Escherichia coli Serine/threonine kinase YeaG (yeaG)

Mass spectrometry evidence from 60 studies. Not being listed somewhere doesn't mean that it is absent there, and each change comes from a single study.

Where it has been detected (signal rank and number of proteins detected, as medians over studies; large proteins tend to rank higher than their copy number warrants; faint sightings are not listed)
• adhered cells  no. 44 of 1000 (1 study)
• biofilm  no. 150 of 2100 (2 studies, 96 to 200)
• bdelloplasts (Escherichia coli with Bdellovibrio bacteriovorus)  no. 190 of 670 (1 study)
• cultured cells  no. 350 of 1800 (45 studies, middle half 190 to 640)
• cultured cells (Escherichia coli with Escherichia phage hildybeyeler)  no. 430 of 2400 (1 study)
• cultured cells (Escherichia coli with Eggerthella lenta)  no. 770 of 1300 (1 study)
• cultured cells (Escherichia coli with Escherichia virus T7)  no. 1200 of 2700 (1 study)

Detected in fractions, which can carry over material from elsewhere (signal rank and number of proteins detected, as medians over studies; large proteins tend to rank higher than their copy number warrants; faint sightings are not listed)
• cultured cells, membrane vesicles, gradient fraction 11  no. 22 of 1900 (1 study)
• cultured cells, protein aggregates  no. 120 of 2400 (1 study)
• cultured cells, membrane vesicles, gradient fraction 10  no. 110 of 1100 (1 study)
• cultured cells, membranes  no. 170 of 1600 (2 studies, 48 to 300)
• cultured cells, membrane vesicles  no. 190 of 1500 (1 study)
• cultured cells, membrane vesicles, gradient fraction 8  no. 260 of 2000 (1 study)
• cultured cells, membrane vesicles, gradient fraction 7  no. 310 of 2000 (1 study)
• colony biofilm, outer membrane and extracellular matrix  no. 170 of 610 (1 study)
• cultured cells, Tris-soluble fraction  no. 240 of 830 (1 study)
• cultured cells, soluble fraction  no. 390 of 2100 (1 study)
• cultured cells, membrane vesicles, gradient fraction 6  no. 390 of 2000 (1 study)
• cultured cells, membrane vesicles, gradient fraction 5  no. 470 of 2000 (1 study)
• cultured cells, membrane vesicles, gradient fraction 3  no. 430 of 1600 (1 study)
• cultured cells, membrane vesicles, gradient fraction 4  no. 500 of 2000 (1 study)
• culture medium (Escherichia phage lambda with Escherichia coli)  no. 440 of 1500 (1 study)
• cultured cells, soluble high molecular weight fraction  no. 520 of 1800 (1 study)

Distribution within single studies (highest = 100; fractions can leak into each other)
• fractions of cultured cells: Tris-soluble fraction 100, Tris/Triton X-100-soluble fraction 19, Tris/SDS-soluble fraction 12

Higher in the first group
• pta mutant vs wild type, in Escherichia coli cells: 1.9x (n=3)
• ssrA deletion vs wild type, both with pMW118 vector, in Escherichia coli BW25113 cultures carrying the pMW118 vector: 1.8x (n=3)
• fur deletion vs wild type, anaerobic growth, in uropathogenic Escherichia coli CFT073 cells grown in MOPS glucose minimal medium: 2.4x (n=3)
• fur ryhB double deletion vs wild type, anaerobic growth, in uropathogenic Escherichia coli CFT073 cells grown in MOPS glucose minimal medium: 1.8x (n=3)
• carbon starvation (4 h in M9 salts without carbon) vs exponential growth in LB, in Escherichia coli K-12 cultures grown in LB: 2.9x (n=2)
• rpoB H526Y mutant vs wild type, in Escherichia coli MG1655 cultures grown to mid-log phase: 1.6x (n=3)
• early stationary phase vs exponential phase, in Escherichia coli K-12 DH5α cells grown in M9LB medium: 1.8x (n=3)
• early stationary phase vs exponential phase, in OOPS interphase (protein-RNA adducts) from UV-cross-linked Escherichia coli K-12 DH5α cells grown in M9LB medium: 1.8x (n=3)
• sdsR deletion vs wild type, in Escherichia coli K-12 MG1655 cells grown in Gutnick minimal medium and nitrogen-starved for 24 h: 1.7x (n=3)
• hfq deletion vs wild type, in Escherichia coli K-12 MG1655 cells grown in Gutnick minimal medium and nitrogen-starved for 24 h: 2x (n=3)
• evolved clones after 18 rounds of adaptive evolution vs starting unevolved strain, in engineered fermentation-deficient Escherichia coli CM15 strain expressing the rBOX fatty-alcohol pathway, grown on glucose in M9 medium: 2.7x (n=3)
• Resc4 expression vs natural metC expression, in soluble fraction of E. coli delta metC cells grown in minimal medium to stationary phase: 1.9x (n=3)

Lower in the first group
• editing-deficient IleRS vs wild-type IleRS, both with clpB deletion and valine added, in Escherichia coli K-12 cells: 1.7x (n=4)
• periplasmic hGH production (DsbA signal peptide) vs empty vector, in Escherichia coli W3110 Δrha cells carrying a rhamnose-inducible expression vector, grown in LB: 3.2x (n=3)
• periplasmic hGH production (Hbp signal peptide) vs empty vector, in Escherichia coli W3110 Δrha cells carrying a rhamnose-inducible expression vector, grown in LB: 2.4x (n=3)
• periplasmic hGH production (OmpA signal peptide) vs empty vector, in Escherichia coli W3110 Δrha cells carrying a rhamnose-inducible expression vector, grown in LB: 3x (n=3)
• 90 min outgrowth vs stationary phase (0 min), in Escherichia coli K-12 cells growing in LB: 5.4x (n=2)
• miaA deletion vs wild type, in extraintestinal pathogenic Escherichia coli strain UTI89 grown in LB to mid-log phase: 3.3x (n=3)
• relA spoT double mutant vs wild type, in Escherichia coli MG1655 cultures grown to mid-log phase: 3.4x (n=3)
• exponential phase vs lag phase, in Escherichia coli K-12 DH5α cells grown in M9LB medium: 1.4x (n=3)
• lon E240K suppressor vs rnpA49 parent, both at 30 C, in Escherichia coli K-12 MG1655 cultures: 1.7x (n=2)
• lon E240K suppressor vs rnpA49 parent, both at 40 C, in Escherichia coli K-12 MG1655 cultures: 1.7x (n=2)
• tusA deletion vs wild type, in Escherichia coli BW25113 cells grown anaerobically in LB with nitrate: 3.4x (n=3)
• mnmA deletion vs wild type, in Escherichia coli BW25113 cells grown anaerobically in LB with nitrate: 2.6x (n=3)
• glucose plus casamino acids vs glucose only, wild type, in Escherichia coli BW25113 cells grown in M9 minimal medium: 2.6x (n=3)
• glucose plus casamino acids vs glucose only, argR deletion, in Escherichia coli BW25113 cells grown in M9 minimal medium: 1.8x (n=3)
• glucose plus casamino acids vs glucose only, strain LY177, in Escherichia coli cells grown in M9 minimal medium: 4x (n=3)

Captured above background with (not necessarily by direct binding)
• PL6 probe enrichment vs DMSO, in probe-labelled proteins enriched from live Escherichia coli K12 ΔpdxJ cells: 2.6x (n=3)

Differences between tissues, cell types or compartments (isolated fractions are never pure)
• Tris/Triton X-100-soluble fraction vs Tris-soluble fraction, in Escherichia coli K-12 MG1655 cells grown in LB to early stationary phase: 3.4x lower (n=3)
• Tris/SDS-soluble fraction vs Tris-soluble fraction, in Escherichia coli K-12 MG1655 cells grown in LB to early stationary phase: 7.9x lower (n=3)